## Saccharomyces cerevisiae Fork head protein homolog 1 (FKH1) [P40466]

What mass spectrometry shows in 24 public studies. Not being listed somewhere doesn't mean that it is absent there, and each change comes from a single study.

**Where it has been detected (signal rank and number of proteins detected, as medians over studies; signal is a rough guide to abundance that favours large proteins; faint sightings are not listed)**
• cultured cells	#2100 of 4000 (18 studies, middle half 1800 to 2300)

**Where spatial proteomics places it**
• nucleus	yeast cells

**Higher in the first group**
• 2 h recovery vs YPE growth, wild type [Saccharomyces cerevisiae cells]: 1.8× (n=3)
• oleate vs glucose as carbon source [whole cells of Saccharomyces cerevisiae strain BY4741]: 1.6× (n=4)

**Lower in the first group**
• tunicamycin (4 h) vs untreated [wild-type Saccharomyces cerevisiae cells grown in SCD medium]: 3.9× (n=4)
• rpn4 deletion vs wild type, both untreated [wild-type Saccharomyces cerevisiae cells grown in SCD medium]: 1.7× (n=4)
• tunicamycin (4 h) vs untreated, in rpn4 deletion cells [wild-type Saccharomyces cerevisiae cells grown in SCD medium]: 4.4× (n=4)
• Zeocin vs untreated, in wild-type cells [chromatin fraction of alpha-factor G1-arrested Saccharomyces cerevisiae cells]: 1.6× (n=3)
• 2 h glycerol at 37°C vs glucose, wild type [Saccharomyces cerevisiae BY4741 cells]: 1.8× (n=4)
• desiccated and rehydrated soluble fraction vs total lysate [clarified lysate of Saccharomyces cerevisiae BY4742 cells from log-phase culture]: 1.5× (n=3)
• ethanol vs glucose as carbon source, wild type [Saccharomyces cerevisiae cells]: quantified only in WT glucose (n=4)

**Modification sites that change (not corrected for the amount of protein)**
• S445 phosphorylation (P40466): nitrogen starvation vs exponential growth, wild type [Saccharomyces cerevisiae wild-type cells grown in synthetic dextrose complete medium]: 3.3× lower (n=6)